# Msr1 knockout versus wild-type mouse bone marrow-derived macrophages

MSR1 (macrophage scavenger receptor 1, SR-A) is a receptor that binds polyanionic ligands such as modified lipoproteins and apoptotic cells, and it contributes to phagocytosis and inflammatory signalling. Macrophages were differentiated from the bone marrow of Msr1 knockout and wild-type C57BL/6J mice and compared by label-free data-independent acquisition proteomics.

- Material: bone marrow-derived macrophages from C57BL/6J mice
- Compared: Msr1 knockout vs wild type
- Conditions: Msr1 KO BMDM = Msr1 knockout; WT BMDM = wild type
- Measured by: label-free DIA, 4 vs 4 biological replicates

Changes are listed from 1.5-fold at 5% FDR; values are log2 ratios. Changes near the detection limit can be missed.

Of 4854 proteins tested, none was higher and 1 lower in “Msr1 KO BMDM” than in “WT BMDM”.

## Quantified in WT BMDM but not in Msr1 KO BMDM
gene,protein,replicates_detected
Msr1,Macrophage scavenger receptor types I and II,4/4

Loss of MSR1 itself is the clearest difference between the genotypes. MSR1 was not detected in any knockout replicate.